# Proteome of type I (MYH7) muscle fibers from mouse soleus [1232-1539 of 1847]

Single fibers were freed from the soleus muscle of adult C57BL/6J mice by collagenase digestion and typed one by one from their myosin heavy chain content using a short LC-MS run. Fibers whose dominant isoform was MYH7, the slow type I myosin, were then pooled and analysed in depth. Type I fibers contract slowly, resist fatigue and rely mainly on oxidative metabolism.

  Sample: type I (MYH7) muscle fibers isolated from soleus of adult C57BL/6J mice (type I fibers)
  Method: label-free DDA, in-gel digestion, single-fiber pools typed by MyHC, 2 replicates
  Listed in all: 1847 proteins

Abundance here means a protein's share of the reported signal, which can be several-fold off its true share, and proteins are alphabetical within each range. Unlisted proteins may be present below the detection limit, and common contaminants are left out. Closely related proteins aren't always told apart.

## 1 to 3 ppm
  RIKEN cDNA 2310061I04 gene (2310061I04Rik)
  Alanine--tRNA ligase, cytoplasmic (Aars1)
  4-aminobutyrate aminotransferase, mitochondrial (Abat)
  Monoacylglycerol lipase ABHD6 (Abhd6)
  Actin-binding Rho-activating protein (Abra)
  Acetyl-CoA carboxylase 2 (Acacb)
  Acyl-coenzyme A thioesterase 8 (Acot8)
  Fatty acid CoA ligase Acsl3 (Acsl3)
  Adenosine kinase (Adk)
  AFG1-like ATPase (Afg1l)
  N(4)-(beta-N-acetylglucosaminyl)-L-asparaginase (Aga)
  1-acyl-sn-glycerol-3-phosphate acyltransferase alpha (Agpat1)
  Activator of 90 kDa heat shock protein ATPase homolog 1 (Ahsa1)
  Aminoacyl tRNA synthase complex-interacting multifunctional protein 1 (Aimp1)
  Aldo-keto reductase family 1 member A1 (Akr1a1)
  AMP deaminase 3 (Ampd3)
  Acidic leucine-rich nuclear phosphoprotein 32 family member B (Anp32b)
  ADP-ribosylation factor 1 (Arf1/Arf3/Arf2)
  Actin-related protein 2/3 complex subunit 5-like protein (Arpc5l)
  GPI-linked NAD(P)(+)--arginine ADP-ribosyltransferase 1 (Art1)
  Isoaspartyl peptidase/L-asparaginase (Asrgl1)
  Sodium/potassium-transporting ATPase subunit beta-3 (Atp1b3)
  ATP synthase F(0) complex subunit C1, mitochondrial (Atp5mc1/Atp5mc3/Atp5mc2)
  V-type proton ATPase 116 kDa subunit a 1 (Atp6v0a1)
  V-type proton ATPase subunit G 1 (Atp6v1g1)
  Flavin reductase (NADPH) (Blvrb)
  BRI3-binding protein (Bri3bp)
  Transcription factor BTF3 (Btf3)
  Voltage-dependent calcium channel gamma-6 subunit (Cacng6)
  Macrophage-capping protein (Capg)
  CDK5 regulatory subunit-associated protein 3 (Cdk5rap3)
  Phosphatidate cytidylyltransferase 2 (Cds2)
  Centromere protein F (Cenpf)
  Carboxylesterase 1C (Ces1c)
  Small ribosomal subunit protein mS37 (Chchd1)
  Coiled-coil-helix-coiled-coil-helix domain-containing protein 7 (Chchd7)
  Chitinase domain-containing protein 1 (Chid1)
  Charged multivesicular body protein 6 (Chmp6)
  Cytoskeleton-associated protein 4 (Ckap4)
  Putative lipid scramblase CLPTM1 (Clptm1)
  Nuclear envelope phosphatase-regulatory subunit 1 (Cnep1r1)
  Collagen alpha-1(IV) chain (Col4a1)
  Coatomer subunit alpha (Copa)
  COP9 signalosome complex subunit 2 (Cops2)
  Coronin-1B (Coro1b)
  Heme A synthase COX15 (Cox15)
  Cytochrome c oxidase copper chaperone (Cox17)
  Cytochrome c oxidase subunit 7A2-like, mitochondrial (Cox7a2l)
  Protein disulfide isomerase Creld1 (Creld1)
  Cystatin-C (Cst3)
  Cullin-1 (Cul1)
  Dynactin subunit 3 (Dctn3)
  Dynactin subunit 4 (Dctn4)
  DDRGK domain-containing protein 1 (Ddrgk1)
  ATP-dependent RNA helicase DDX1 (Ddx1)
  ATP-dependent RNA helicase DDX3Y (Ddx3y)
  Diablo IAP-binding mitochondrial protein (Diablo)
  Protein diaphanous homolog 1 (Diaph1)
  ATP synthase subunit s, mitochondrial (Dmac2l)
  DnaJ homolog subfamily B member 5 (Dnajb5)
  DnaJ homolog subfamily C member 5 (Dnajc5)
  Dynamin-2 (Dnm2)
  Dystonin (Dst)
  Dynein light chain 2, cytoplasmic (Dynll2)
  Enoyl-CoA hydratase domain-containing protein 3, mitochondrial (Echdc3)
  Elongation factor 1-beta (Eef1b)
  Translation initiation factor eIF2B subunit beta (Eif2b2)
  Eukaryotic translation initiation factor 3 subunit J-A (Eif3j1/Eif3j2)
  Eukaryotic translation initiation factor 3 subunit K (Eif3k)
  Eukaryotic translation initiation factor 4E (Eif4e)
  Eukaryotic translation initiation factor 5A-1 (Eif5a/Eif5a2)
  ELMO domain-containing protein 2 (Elmod2)
  ER membrane protein complex subunit 10 (Emc10)
  ER membrane protein complex subunit 4 (Emc4)
  ER membrane protein complex subunit 6 (Emc6)
  ER membrane protein complex subunit 8 (Emc8)
  Echinoderm microtubule-associated protein-like 2 (Eml2)
  Laforin (Epm2a)
  Extended synaptotagmin-1 (Esyt1)
  Phenylalanine--tRNA ligase alpha subunit (Farsa)
  NADPH:adrenodoxin oxidoreductase, mitochondrial (Fdxr)
  FAD synthase (Flad1)
  Glycine--tRNA ligase (Gars1)
  2-amino-3-ketobutyrate coenzyme A ligase, mitochondrial (Gcat)
  Glutaredoxin-2, mitochondrial (Glrx2)
  Glutaredoxin-3 (Glrx3)
  Glutamine synthetase (Glul)
  Guanine nucleotide-binding protein G(I)/G(S)/G(O) subunit gamma-5 (Gng5)
  Glycerol-3-phosphate dehydrogenase 1-like protein (Gpd1l)
  COP9 signalosome complex subunit 1 (Gps1)
  Glutathione reductase, mitochondrial (Gsr)
  Histone H1.4 (H1-4)
  Histone H1.5 (H1-5)
  Hydroxyacylglutathione hydrolase, mitochondrial (Hagh)
  Histidine--tRNA ligase, cytoplasmic (Hars1)
  HCLS1-associated protein X-1 (Hax1)
  Adenosine 5'-monophosphoramidase HINT3 (Hint3)
  Heterogeneous nuclear ribonucleoproteins C1/C2 (Hnrnpc)
  Heterogeneous nuclear ribonucleoprotein D0 (Hnrnpd)
  Heterogeneous nuclear ribonucleoprotein H2 (Hnrnph2/Hnrnph1)
  Heat shock protein beta-8 (Hspb8)
  Isoleucine--tRNA ligase, cytoplasmic (Iars1)
  Insulin-degrading enzyme (Ide)
  Inositol monophosphatase 1 (Impa1)
  Indolethylamine N-methyltransferase (Inmt)
  Phosphatidylinositol 3,4,5-trisphosphate 5-phosphatase 2 (Inppl1)
  Importin-7 (Ipo7)
  Potassium voltage-gated channel subfamily A member 7 (Kcna7)
  Kinectin (Ktn1)
  Serine beta-lactamase-like protein LACTB, mitochondrial (Lactb)
  Probable leucine--tRNA ligase, mitochondrial (Lars2)
  Lipoyl synthase, mitochondrial (Lias)
  Lysophospholipid acyltransferase 5 (Lpcat3)
  Leucine-rich repeat-containing protein 59 (Lrrc59)
  Leukotriene A-4 hydrolase (Lta4h)
  Complex III assembly factor LYRM7 (Lyrm7)
  Core histone macro-H2A.1 (Macroh2a1)
  Mitogen-activated protein kinase 14 (Mapk14)
  Microtubule-associated protein RP/EB family member 2 (Mapre2)
  S-adenosylmethionine synthase isoform type-2 (Mat2a)
  Myelin basic protein (Mbp)
  Mast cell protease 4 (Mcpt4)
  Methionine aminopeptidase 1D, mitochondrial (Metap1d)
  Monoglyceride lipase (Mgll)
  Calcium uptake protein 1, mitochondrial (Micu1)
  Calcium uptake protein 2, mitochondrial (Micu2)
  Mitochondrial intermediate peptidase (Mipep)
  Myeloid leukemia factor 1 (Mlf1)
  Motile sperm domain-containing protein 1 (Mospd1)
  Large ribosomal subunit protein uL14m (Mrpl14)
  Large ribosomal subunit protein uL15m (Mrpl15)
  Large ribosomal subunit protein uL23m (Mrpl23)
  Large ribosomal subunit protein bL27m (Mrpl27)
  Large ribosomal subunit protein uL3m (Mrpl3)
  Large ribosomal subunit protein uL30m (Mrpl30)
  Large ribosomal subunit protein bL32m (Mrpl32)
  Large ribosomal subunit protein mL38 (Mrpl38)
  Large ribosomal subunit protein mL40 (Mrpl40)
  Large ribosomal subunit protein uL29m (Mrpl47)
  Large ribosomal subunit protein mL49 (Mrpl49)
  Large ribosomal subunit protein mL55 (Mrpl55)
  Small ribosomal subunit protein uS17m (Mrps17)
  Small ribosomal subunit protein mS40 (Mrps18b)
  Small ribosomal subunit protein bS21m (Mrps21)
  Small ribosomal subunit protein mS25 (Mrps25)
  Small ribosomal subunit protein bS1m (Mrps28)
  Small ribosomal subunit protein mS31 (Mrps31)
  Small ribosomal subunit protein mS35 (Mrps35)
  Small ribosomal subunit protein uS9m (Mrps9)
  RNA-binding protein Musashi homolog 2 (Msi2)
  Mitochondrial carrier homolog 1 (Mtch1)
  Protein LYRIC (Mtdh)
  Transcription termination factor 2, mitochondrial (Mterf2)
  Myotubularin (Mtm1)
  Myeloid-associated differentiation marker (Myadm)
  Myosin light chain 4 (Myl4)
  Myosin light polypeptide 6 (Myl6)
  Unconventional myosin-Ic (Myo1c)
  Myogenesis-regulating glycosidase (Myorg)
  Asparagine--tRNA ligase, cytoplasmic (Nars1)
  Nucleolin (Ncl)
  Deaminated glutathione amidase (Nit1)
  Nucleoside diphosphate kinase A (Nme1)
  Nuclear protein localization protein 4 homolog (Nploc4)
  Cytosolic 5'-nucleotidase 3A (Nt5c3a)
  Nucleoside diphosphate-linked moiety X motif 6 (Nudt6)
  Ornithine transcarbamylase, mitochondrial (Otc)
  Ubiquitin thioesterase OTUB1 (Otub1)
  Bifunctional phosphoribosylaminoimidazole carboxylase/phosphoribosylaminoimidazole succinocarboxamide synthetase (Paics)
  PDZ and LIM domain protein 7 (Pdlim7)
  PGC-1 and ERR-induced regulator in muscle protein 1 (Perm1)
  6-phosphogluconate dehydrogenase, decarboxylating (Pgd)
  14 kDa phosphohistidine phosphatase (Phpt1)
  GPI-anchor transamidase component PIGS (Pigs)
  Purine nucleoside phosphorylase (Pnp)
  Polymerase delta-interacting protein 2 (Poldip2)
  Serum paraoxonase/lactonase 3 (Pon3)
  Peptidyl-prolyl cis-trans isomerase C (Ppic)
  Protein phosphatase 1B (Ppm1b)
  Protein phosphatase 1 regulatory subunit 3A (Ppp1r3a)
  Serine/threonine-protein phosphatase 2A catalytic subunit beta isoform (Ppp2cb)
  Serine/threonine-protein phosphatase 2B catalytic subunit beta isoform (Ppp3cb)
  Serine/threonine-protein phosphatase 6 catalytic subunit (Ppp6c)
  Protein phosphatase PTC7 homolog (Pptc7)
  Prolyl endopeptidase (Prep)
  5'-AMP-activated protein kinase subunit gamma-1 (Prkag1)
  Protein arginine N-methyltransferase 1 (Prmt1)
  26S proteasome regulatory subunit 6B (Psmc4)
  26S proteasome non-ATPase regulatory subunit 5 (Psmd5)
  Proteasome activator complex subunit 1 (Psme1)
  N-acetyltaurine hydrolase (Pter)
  Phosphatidylglycerophosphatase and protein-tyrosine phosphatase 1 (Ptpmt1)
  Glutamine--tRNA ligase (Qars1)
  E3 ubiquitin-protein ligase RBX1 (Rbx1)
  Reticulocalbin-2 (Rcn2)
  Ribonuclease inhibitor (Rnh1)
  Large ribosomal subunit protein uL16 (Rpl10/Rpl10l)
  Large ribosomal subunit protein uL13 (Rpl13a)
  Large ribosomal subunit protein eL21 (Rpl21)
  Large ribosomal subunit protein eL28 (Rpl28)
  Large ribosomal subunit protein eL34 (Rpl34)
  Large ribosomal subunit protein uL29 (Rpl35)
  Large ribosomal subunit protein uL3-like (Rpl3l)
  Large ribosomal subunit protein uL4 (Rpl4)
  Large ribosomal subunit protein eL6 (Rpl6)
  Small ribosomal subunit protein eS21 (Rps21)
  Small ribosomal subunit protein uS12 (Rps23)
  Small ribosomal subunit protein eS6 (Rps6)
  Ras-related protein R-Ras2 (Rras2)
  Ras suppressor protein 1 (Rsu1)
  RNA transcription, translation and transport factor protein (RTRAF)
  Protein S100-A10 (S100a10)
  Protein S100-A11 (S100a11)
  Small COPII coat GTPase SAR1B (Sar1b)
  Serine--tRNA ligase, cytoplasmic (Sars1)
  Protein SCO2 homolog, mitochondrial (Sco2)
  Signal peptidase complex catalytic subunit SEC11A (Sec11a)
  Protein transport protein Sec23A (Sec23a)
  Protein transport protein Sec61 subunit alpha isoform 2 (Sec61a2/Sec61a1)
  Septin-2 (Septin2)
  SERPINE1 mRNA-binding protein 1 (Serbp1)
  Serine protease inhibitor A3K (Serpina3k)
  Endophilin-B1 (Sh3glb1)
  NAD-dependent protein deacetylase sirtuin-3 (Sirt3)
  S-phase kinase-associated protein 1 (Skp1)
  Monocarboxylate transporter 4 (Slc16a3)
  Solute carrier family 25 member 32 (Slc25a32)
  Small integral membrane protein 20 (Smim20)
  Signal peptidase complex subunit 2 (Spcs2)
  Mitochondrial inner membrane m-AAA protease component paraplegin (Spg7)
  Spectrin beta chain, erythrocytic (Sptb)
  Sarcospan (Sspn)
  Hsc70-interacting protein (St13)
  Stomatin (Stom)
  Striatin-3 (Strn3)
  Dolichyl-diphosphooligosaccharide--protein glycosyltransferase subunit STT3A (Stt3a)
  E3 ubiquitin-protein ligase CHIP (Stub1)
  ATP-dependent RNA helicase SUPV3L1, mitochondrial (Supv3l1)
  Heterogeneous nuclear ribonucleoprotein Q (Syncrip)
  Transgelin (Tagln)
  Transaldolase (Taldo1)
  Transmembrane anterior posterior transformation protein 1 (Tapt1)
  Deoxyribonuclease TATDN1 (Tatdn1)
  Transcription elongation factor, mitochondrial (Tefm)
  Protein THEM6 (Them6)
  Thimet oligopeptidase (Thop1)
  Mitochondrial import inner membrane translocase subunit Tim8 A (Timm8a1/Timm8a2)
  Talin-1 (Tln1)
  Transmembrane 9 superfamily member 2 (Tm9sf2)
  Complex I assembly factor TMEM126B, mitochondrial (Tmem126b)
  Transmembrane protein 186 (Tmem186)
  Transmembrane protein 223 (Tmem223)
  Transmembrane protein 70, mitochondrial (Tmem70)
  Troponin T, cardiac muscle (Tnnt2)
  Toll-interacting protein (Tollip)
  Mitochondrial import receptor subunit TOM6 homolog (Tomm6)
  Tumor protein D52 (Tpd52)
  Tubulin polymerization-promoting protein family member 3 (Tppp3)
  Translationally-controlled tumor protein (Tpt1)
  Mitochondrial tRNA-specific 2-thiouridylase 1 (Trmu)
  CCA tRNA nucleotidyltransferase 1, mitochondrial (Trnt1)
  Tetratricopeptide repeat protein 19, mitochondrial (Ttc19)
  Beta-taxilin (Txlnb)
  Thioredoxin domain-containing protein 5 (Txndc5)
  Thioredoxin-like protein 1 (Txnl1)
  Ubiquinol-cytochrome c reductase complex assembly factor 1 (Uqcc1)
  Ubiquinol-cytochrome c reductase complex assembly factor 5 (Uqcc5)
  Valine--tRNA ligase (Vars1)
  Vacuolar protein sorting-associated protein 26A (Vps26a)
  WD repeat-containing protein 44 (Wdr44)
  Xin actin-binding repeat-containing protein 2 (Xirp2)

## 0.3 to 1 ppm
  ADP-dependent glucokinase (Adpgk)
  Aldehyde dehydrogenase family 3 member A2 (Aldh3a2)
  Ankyrin 3, epithelial (Ank3)
  AP-1 complex subunit gamma-1 (Ap1g1)
  BCL2/adenovirus E1B 19 kDa protein-interacting protein 3 (Bnip3)
  Caspase recruitment domain-containing protein 19 (Card19)
  Carbonyl reductase [NADPH] 2 (Cbr2)
  Creatine kinase B-type (Ckb)
  ATP-dependent clpX-like chaperone, mitochondrial (Clpx)
  cTAGE family member 5 (Ctage5)
  DnaJ homolog subfamily C member 15 (Dnajc15)
  DnaJ homolog subfamily C member 30, mitochondrial (Dnajc30)
  Dihydropyrimidinase-related protein 3 (Dpysl3)
  Translation initiation factor eIF2B subunit alpha (Eif2b1)
  Protein 4.1 (Epb41)
  Protein FAM98A (Fam98a)
  Fibrillin-1 (Fbn1)
  Gamma-glutamylcyclotransferase (Ggct)
  Lactoylglutathione lyase (Glo1)
  GTPase HRas (Hras)
  Inosine-5'-monophosphate dehydrogenase 2 (Impdh2)
  Leiomodin-3 (Lmod3)
  Macrophage migration inhibitory factor (Mif)
  Large ribosomal subunit protein mL63 (Mrpl57)
  Methionine-R-sulfoxide reductase B2, mitochondrial (Msrb2)
  Platelet endothelial cell adhesion molecule (Pecam1)
  Large ribosomal subunit protein eL18 (Rpl18)
  Succinate dehydrogenase assembly factor 2, mitochondrial (Sdhaf2)
  Protein sel-1 homolog 1 (Sel1l)
  Small integral membrane protein 8 (Smim8)
  SUN domain-containing protein 2 (Sun2)
  Mitochondrial import inner membrane translocase subunit Tim17-A (Timm17a)
  Transmembrane protein 33 (Tmem33)
  Mitochondrial import receptor subunit TOM7 homolog (Tomm7)
  Tumor protein p63-regulated gene 1-like protein (Tprg1l)
  Ubiquinol-cytochrome c reductase complex assembly factor 4 (Uqcc4)
  Ubiquitin carboxyl-terminal hydrolase 7 (Usp7)